## CPEB2 (Cytoplasmic polyadenylation element-binding protein 2) in Homo sapiens

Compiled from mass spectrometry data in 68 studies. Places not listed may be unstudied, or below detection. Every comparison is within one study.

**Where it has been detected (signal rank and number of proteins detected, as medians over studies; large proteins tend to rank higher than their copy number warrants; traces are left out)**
- KCNR cells | no. 1400 of 8700 (1 study)
- Mast97 cells | no. 1700 of 8700 (1 study)
- MAST109 cells | no. 1800 of 8700 (1 study)
- skeletal muscle | no. 1700 of 5100 (1 study)
- IMR-90 cells | no. 2000 of 7500 (1 study)
- Ewing sarcoma cells | no. 2600 of 7300 (1 study)
- iPSC-derived cortical neurons | no. 2200 of 4600 (1 study)
- sensorimotor cortex | no. 2100 of 3200 (1 study)
- temporal cortex | no. 2700 of 5300 (1 study)
- NT2-D1 cells | no. 2700 of 4800 (1 study)
- middle temporal gyrus | no. 2200 of 3200 (1 study)
- hippocampus | no. 2700 of 4800 (1 study)
- THP-1 macrophages | no. 2800 of 5100 (4 studies, 620 to 4400)
- renal proximal tubular epithelial cells (Homo sapiens with BK polyomavirus) | no. 3300 of 6400 (1 study)
- HFFF-TERT fibroblasts (Homo sapiens with Human betaherpesvirus 5) | no. 3500 of 7000 (2 studies, 3000 to 4000)
- renal proximal tubular epithelial cells | no. 3400 of 6400 (1 study)
- fibroblasts (Homo sapiens with Human betaherpesvirus 5) | no. 3500 of 6900 (1 study)
- organotypic epidermis | no. 3700 of 6700 (1 study)
- WM239A cells | no. 3900 of 7200 (1 study)
- fibroblasts (Homo sapiens with human cytomegalovirus) | no. 3800 of 6600 (1 study)
- fibroblasts | no. 3900 of 6800 (1 study)
- HFFF-TERT fibroblasts (Homo sapiens with Vaccinia virus) | no. 4100 of 7200 (1 study)
- colon organoids | no. 4200 of 7400 (1 study)
- induced neurons | no. 4600 of 8700 (2 studies, 2400 to 6800)
- SK-MEL-28 cells | no. 5200 of 11000 (1 study)
- cerebral cortex | no. 3800 of 5600 (1 study)
- iPSC-derived astrocytes (Homo sapiens with JC polyomavirus) | no. 4400 of 7600 (1 study)
- HFFF-TERT fibroblasts | no. 4300 of 7000 (1 study)
- esophagus | no. 4000 of 6000 (1 study)
- colon goblet cells | no. 4300 of 6800 (1 study)
- THP-1 macrophages (Homo sapiens with Vaccinia virus) | no. 4500 of 7200 (1 study)
- liver | no. 4700 of 7500 (2 studies, 4000 to 5400)
- A549 cells | no. 5000 of 8200 (5 studies, 4200 to 6100)
- K029A cells | no. 4500 of 6600 (1 study)
- HFFF-TERT fibroblasts (Homo sapiens with human cytomegalovirus) | no. 4800 of 7300 (1 study)
- U-87 MG cells | no. 5000 of 7900 (2 studies, 4700 to 5400)
- iPSC-derived macrophages | no. 5400 of 9100 (1 study)
- transplanted colon organoids | no. 4700 of 6700 (1 study)
- head and neck squamous cell carcinoma tumor | no. 5500 of 9200 (1 study)
- A-498 cells | no. 5000 of 7400 (1 study)
- cholangiocytes | no. 5100 of 7500 (1 study)
- D283 Med cells | no. 5800 of 9600 (1 study)
- HEK293 cells | no. 5700 of 8700 (1 study)
- iPSC-derived dopaminergic neurons | no. 5900 of 8800 (1 study)
- MCF7 cells | no. 6000 of 8600 (1 study)

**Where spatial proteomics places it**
- nucleus (UniProt gives cytoplasm) | NCI-H1568 cells, NCI-H1975 cells
- ribosome | iNeurons

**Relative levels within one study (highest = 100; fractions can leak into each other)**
- bone cancer cell lines 100, thyroid cancer cells 77, central nervous system cancer cell lines 46, pleura cancer cell lines 45, down to soft tissue cancer cell lines 9
- SUM149PT cells 100, MDA-MB-157 cells 87, MCF7 cells 80, HCC1419 cells 72, down to T47D cells 42
- SK-MEL-1 cells 100, SH-4 cells 64, SK-MEL-3 cells 46, A375 cells 34, down to RPMI-7951 cells 16
- ALL-PO cells 100, SEM cells 56, Kasumi-10 cells 45, KOPN-8 cells 44, down to COG-LL-317 cells 14

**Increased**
- human A375 melanoma cells | CR-1-31-B (10 nM, 36 h) vs DMSO | quantified only in A375 CR-1-31-B (n=4)
- differentiated epithelial cells of human colon organoids grown in vitro vs stem cells of human colon organoids grown in vitro | differentiated cells vs stem cells | 2.8× (n=3)
- goblet cells of human colon organoids grown in vitro vs stem cells of human colon organoids grown in vitro | goblet cells vs stem cells | 1.6× (n=3)
- cultured human cells | FBL knockdown vs scrambled control, 48 h | 1.6× (n=3)
- human HFFF-TERT telomerase-immortalised foreskin fibroblasts | MVA infection with cytosine arabinoside (18 h) vs mock-infected | 1.9× (n=2)
- human HT-1080 fibrosarcoma cells | elesclomol with CuCl2 vs vehicle (DMSO) | 1.8× (n=3)
- proliferative early-passage human IMR90 lung fibroblasts | Inflachromene (5 days) vs untreated | 2.2× (n=3)
- human iPSC-derived cells carrying doxycycline-inducible NGN2, cultured feeder-free | day 7 of neuronal induction vs undifferentiated iPSCs | 18× (n=3)
- human iPSC-derived cells carrying doxycycline-inducible NGN2, cultured feeder-free | day 14 of neuronal induction vs undifferentiated iPSCs | 16× (n=3)
- human iPSC-derived endothelial cells vs human induced pluripotent stem cells | iPSC-derived endothelial cells (day 21) vs undifferentiated iPSCs | quantified only in iEC (n=3)
- human KOLF2.1J iPSCs differentiated into neurons in culture | day 10 of neuronal differentiation vs undifferentiated iPSCs | quantified only in day 10 (n=5)
- human KOLF2.1J iPSCs differentiated into neurons in culture | day 14 of neuronal differentiation vs undifferentiated iPSCs | quantified only in day 14 (n=5)
- human KOLF2.1J iPSCs differentiated into neurons in culture | day 21 of neuronal differentiation vs undifferentiated iPSCs | quantified only in day 21 (n=5)
- human KOLF2.1J iPSCs differentiated into neurons in culture | day 28 of neuronal differentiation vs undifferentiated iPSCs | quantified only in day 28 (n=5)
- immortalized human KM155C25 skeletal muscle satellite cells | differentiation day 3 (72 h) vs proliferating myoblasts (day -1) | 1.8× (n=3)
- immortalized human KM155C25 skeletal muscle satellite cells | differentiation day 4 (96 h) vs proliferating myoblasts (day -1) | 2.1× (n=3)
- human MDA-MB-231 breast cancer cells | palbociclib (7 days) vs DMSO, in serum-containing medium | 2.3× (n=2)
- human MDA-MB-231 breast cancer cells | palbociclib (7 days) vs DMSO, serum-free medium for the last 24 h | 2× (n=3)
- primary human myotubes differentiated in culture from skeletal muscle myoblasts in serum-free medium | IGF1 supplementation vs none, day 10 of differentiation | quantified only in +IGF1 day 10 (n=4)
- primary human myotubes differentiated in culture from skeletal muscle myoblasts in serum-free medium | day 10 vs day 1 of differentiation, with IGF1 | quantified only in +IGF1 day 10 (n=4)
- in vitro differentiated human SGBS adipocytes | rosiglitazone vs DMSO (8 days) | 1.6× (n=3)
- human SW1222 colorectal cancer cells | hypoxia vs normoxia, both at pH 6.4 | 4.6× (n=3)
- human SW1222 colorectal cancer cells | acidic pH 6.4 vs pH 7.4, both in hypoxia | 3.4× (n=3)
- human naive pluripotent stem cells differentiated in 2D culture toward trophectoderm | 2% DMSO vs N2B27 medium without DMSO | 1.6×

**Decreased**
- patient-derived GNS166 glioma stem cells cultured as adherent neural stem cell cultures | 5 µM FRB44 vs untreated | 2× (n=4)
- patient-derived GNS166 glioma stem cells cultured as adherent neural stem cell cultures | 5 µM FRB56 vs untreated | 2.5× (n=4)
- NP-40-insoluble fraction of human IMR90 lung fibroblasts | replicative senescent vs proliferative | 1.6× (n=4)
- human induced pluripotent stem cells 201B7 vs human dermal fibroblasts HDF1388 in culture | iPSC 201B7 vs parental dermal fibroblasts | quantified only in Fibroblasts (n=3)
- human iPSC-derived (KOLF2.1J) neurons differentiated for 21 days | HSV-1 (MOI 0.1, 5 days) vs mock infection | 2× (n=3)
- human iPSC-derived (KOLF2.1J) neurons differentiated for 21 days | HSV-1 (MOI 1, 5 days) vs mock infection | 1.8× (n=3)
- human K029A melanoma cells | chronic BRAF-inhibitor resistant vs parental, both DMSO-treated | 2.9× (n=3)
- early-stage non-small cell lung cancer tumours | large cell neuroendocrine carcinoma vs adenocarcinoma | 1.3× (n=10)
- laser-microdissected cells from formalin-fixed prostate tissue of a patient with signet ring cell carcinoma | signet ring carcinoma cells vs non-cancerous epithelial cells | 2.3× (n=3)

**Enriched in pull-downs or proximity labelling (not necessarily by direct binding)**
- lncRNA RAP-MS pull-downs from human foreskin fibroblasts lytically infected with HCMV Toledo | RNA1.2 sense probe vs antisense probe | quantified only in RNA1.2 sense (n=2)
- lncRNA RAP-MS pull-downs from human foreskin fibroblasts lytically infected with HCMV Toledo | RNA4.9 sense probe vs antisense probe | quantified only in RNA4.9 sense (n=2)

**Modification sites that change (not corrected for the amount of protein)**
- S191 phosphorylation (Q7Z5Q1): human cardiac myocytes (HCM) in culture | 10% serum (10 min) vs untreated | 4.2× higher (n=4)
- S89 phosphorylation (Q7Z5Q1): human BT-474 cells | 10% serum (10 min) vs untreated | 2.5× lower (n=4)
- S89 phosphorylation (Q7Z5Q1): human cardiac myocytes (HCM) in culture | 10% serum (10 min) vs untreated | 4.5× lower (n=4)
- S89 phosphorylation (Q7Z5Q1): human DLD-1 cells | 10% serum (10 min) vs untreated | 2× lower (n=4)
- S89 phosphorylation (Q7Z5Q1): human HaCaT cells | 10% serum (10 min) vs untreated | 1.9× lower (n=4)
- S89 phosphorylation (Q7Z5Q1): human ML-1 cells | 10% serum (10 min) vs untreated | 4.1× lower (n=4)
- S92 phosphorylation (Q7Z5Q1): human cardiac myocytes (HCM) in culture | 10% serum (10 min) vs untreated | 1.6× lower (n=4)
- S92 phosphorylation (Q7Z5Q1): human ML-1 cells | 10% serum (10 min) vs untreated | 2.2× lower (n=4)